**Cyp4f14, Leukotriene-B4 omega-hydroxylase 3, Mus musculus [Q9EP75]**

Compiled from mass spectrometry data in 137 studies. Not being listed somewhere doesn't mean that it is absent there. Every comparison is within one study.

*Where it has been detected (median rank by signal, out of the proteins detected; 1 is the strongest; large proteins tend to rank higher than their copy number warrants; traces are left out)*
  hepatocytes — rank 650 of 6600 (3 studies, 600 to 910)
  intestinal villus — rank 260 of 1000 (1 study)
  ileum — rank 860 of 6100 (1 study)
  small intestine epithelium — rank 740 of 4200 (2 studies, 650 to 840)
  cardiac outflow tract — rank 1000 of 6200 (1 study)
  small intestine — rank 1000 of 5200 (3 studies, 430 to 2600)
  liver — rank 1100 of 4800 (86 studies, middle half 910 to 1500)
  cortical GFP-negative cells — rank 1200 of 4700 (1 study)
  intestinal epithelial cells — rank 1600 of 7300 (1 study)
  colon epithelial cells — rank 1600 of 5800 (4 studies, 1100 to 4400)
  colon epithelium (Mus musculus with Citrobacter rodentium) — rank 1700 of 6300 (1 study)
  jejunum — rank 1500 of 4500 (4 studies, 580 to 1800)
  primary hepatocytes — rank 1600 of 4900 (2 studies, 1300 to 1800)
  intestine — rank 1800 of 6000 (4 studies, 1200 to 3100)
  proximal colon — rank 1900 of 5900 (1 study)
  colon — rank 2700 of 9400 (2 studies, 2400 to 2900)
  cortex — rank 2600 of 6700 (1 study)
  distal colon — rank 2500 of 6000 (1 study)
  spleen — rank 3100 of 8800 (2 studies, 2900 to 3300)
  subcutaneous adipose tissue — rank 3100 of 8700 (1 study)
  visceral adipose tissue — rank 3400 of 8700 (1 study)
  kidney — rank 3400 of 8100 (2 studies, 2900 to 4000)
  astrocytes — rank 3200 of 6800 (2 studies, 2900 to 3500)
  GT1-7 cells — rank 2600 of 4200 (1 study)
  pericytes — rank 2800 of 5000 (1 study)
  spinal cord macrophages — rank 3800 of 8400 (1 study)
  Paneth cells — rank 2900 of 4600 (1 study)
  brown adipose tissue — rank 3900 of 7900 (1 study)
  Paneth cells (Mus musculus with Salmonella enterica) — rank 3000 of 4600 (1 study)
  gastric epithelial cells — rank 2900 of 4400 (1 study)
  forebrain — rank 4300 of 7600 (1 study)
  brain — rank 4400 of 8000 (2 studies, 4000 to 4900)
  embryonic fibroblasts — rank 4200 of 6200 (2 studies, 2500 to 5800)
  cerebral cortex — rank 5100 of 8600 (1 study)
  lung — rank 4800 of 7100 (2 studies, 3800 to 5700)
  Hepa 1-6 cells — rank 5200 of 7800 (1 study)

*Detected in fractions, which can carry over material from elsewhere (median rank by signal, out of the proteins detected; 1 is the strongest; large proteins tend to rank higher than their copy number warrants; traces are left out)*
  intestine, integral membranes — rank 52 of 1900 (1 study)
  liver, cytoplasm — rank 750 of 6600 (1 study)
  liver, post-nuclear supernatant — rank 870 of 3800 (1 study)
  liver, nuclear extract — rank 1300 of 6500 (1 study)
  liver, membranes — rank 1000 of 3500 (1 study)
  bone marrow, membranes — rank 2000 of 8500 (1 study)

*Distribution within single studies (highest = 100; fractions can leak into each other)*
  liver 100, brain 14, kidney 13
  intestinal villus 100, intestinal crypt (Paneth cell-enriched) 20, intestinal smooth muscle 12
  liver 100, brain 20, kidney 19
  liver 100, small intestine 75, large intestine 32

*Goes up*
  Compound 27 Elovl1 inhibitor (7 days) vs vehicle, in membrane fraction of bone marrow cells from INR leukemic mice co-cultured with bone marrow endothelial cells: 1.6-fold (n=3)
  C. rodentium-attached vs non-attached cells, wild-type infection at 6 dpi, in EpCAM+ colonic epithelial cells sorted from distal colon of C57BL/6 mice: 1.6-fold (n=3)
  C. rodentium-attached vs non-attached cells, CRM12 infection at 6 dpi, in EpCAM+ colonic epithelial cells sorted from distal colon of C57BL/6 mice: 1.5-fold (n=3)
  CYLD-deficient vs wild-type, day 3 of reprogramming, in mouse embryonic fibroblasts and early iPSC colonies during reprogramming with Yamanaka factors: 1.7-fold (n=3)
  CYLD-deficient vs wild-type, day 4 of reprogramming, in mouse embryonic fibroblasts and early iPSC colonies during reprogramming with Yamanaka factors: 1.5-fold (n=3)
  hymeglusin vs untreated control, in mouse small intestinal organoids grown in culture: 1.8-fold (n=3)
  differentiated enterocyte-like state (Wnt inhibition with IWP-2) vs crypt-like state (Wnt stimulation with CHIR99021), in mini-gut organoids grown from mouse Lgr5+ intestinal stem cells in Matrigel: 25-fold (n=3)
  differentiated (Wnt inhibition, IWP-2) vs crypt-like (Wnt stimulation, CHIR99021), in mini-gut organoids grown in Matrigel from mouse Lgr5+ intestinal stem cells: 21-fold (n=3)
  4 weeks vs 1 week of age, in liver of C57BL/6J mice: 3.2-fold (n=10)
  p62 T352A knock-in vs p62 wild type, both with hepatocyte Atg7 knockout, in cytoplasmic fraction of livers from 3-month-old C57BL/6 mice: 2.1-fold
  treadmill exercise training vs sedentary, both on a high-fat diet, in liver of mice: 1.6-fold (n=8)
  IL-4 and IL-33 vs untreated, in cultured primary mouse mast cells: 1.7-fold (n=4)
  IgE, IL-4 and IL-33 vs untreated, in cultured primary mouse mast cells: 2.5-fold (n=4)
  14-week-old vs 4-week-old females, in paw skin (dermis and epidermis) of C57BL/6J mice: 3.1-fold (n=4)
  dietary restriction vs ad libitum feeding, in small intestinal crypts of young mice: 1.9-fold (n=4)
  4 weeks vs 1 week of age, in spleen of C57BL/6J mice: 5.3-fold (n=10)
  Mov10l1 conditional knockout vs littermate control, in testes of adult mice: 2.2-fold (n=5)

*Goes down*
  Citrobacter rodentium infection (14 days) vs uninfected, in epithelial Dhps-deleted mice, in isolated colonic epithelial cells of mice: 1.9-fold (n=3)
  wild-type Citrobacter rodentium infection vs uninfected, in intestinal epithelial cells isolated from the colon of mice: 1.5-fold (n=2)
  DEN-induced tumor vs saline-treated liver, in mitochondria isolated from liver of adult C3H/HeJ mice: 6.9-fold (n=8)
  DEN-induced tumor vs nontumor tissue of DEN-treated mice, in mitochondria isolated from liver of adult C3H/HeJ mice: 4.2-fold (n=9)
  Apc/Smad4 intestinal cancer cachexia vs wild-type littermates, females, in liver of C57BL/6N-background mice: 1.8-fold (n=2)
  Apc/Smad4 intestinal cancer cachexia vs wild-type littermates, males, in liver of C57BL/6N-background mice: 1.5-fold (n=2)
  SEKI melanoma xenograft cachexia vs tumour-free controls, females, in liver of BALB/c nude mice: 1.3-fold (n=2)
  hepatocyte Tsc1 knockout with RagA GTP vs wild type, in livers of adult female mice after 24 h fasting: 2.3-fold (n=4)
  advanced NASH (fibrotic) vs normal, in liver of mice: 1.8-fold (n=8)
  liver-specific Lonp1 knockout vs wild type, in liver of mice: 3.2-fold (n=3)
  hepatocyte-specific Atg7 knockout vs control, in cytoplasmic fraction of livers from 3-month-old C57BL/6 mice: 1.6-fold
  high-fat diet vs normal chow diet, in liver of mice: 2.1-fold (n=8)

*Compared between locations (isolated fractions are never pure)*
  GFP-positive interneurons vs GFP-negative cells, both sham, in Mus musculus: 2.6-fold lower (n=6)
  crypt region (Paneth cell-enriched) vs villi, in laser-capture microdissected regions of mouse small intestine: 5.1-fold lower (n=3)
  villi vs crypts, both pair-fed, in Mus musculus: 5.8-fold higher (n=7)
  kidney vs liver, ZT4, in Mus musculus nuclear extract: 51-fold lower (n=3)
  kidney vs liver, ZT10, in Mus musculus nuclear extract: 11-fold lower (n=3)
  Lgr5-high cells vs Lgr5-low cells, in Mus musculus: 2.1-fold lower (n=12)
  lobule layer 8 vs lobule layer 1, in hepatocytes sorted by CD73 and E-cadherin from mouse liver: 2.4-fold lower (n=5)
  liver vs brain, in Mus musculus: 6.9-fold higher (n=2)
  liver vs brain, in Mus musculus: 5-fold higher (n=2)
  lung vs liver, ZT7, in Mus musculus nuclear extract: 14-fold lower (n=3)
  lung vs liver, ZT10, in Mus musculus nuclear extract: 18-fold lower (n=3)
  pDC vs cDC2, in Mus musculus: 8.9-fold lower (n=4)
  epithelial cell-enriched fraction vs whole jejunum tissue, in Mus musculus: 2.1-fold higher (n=9)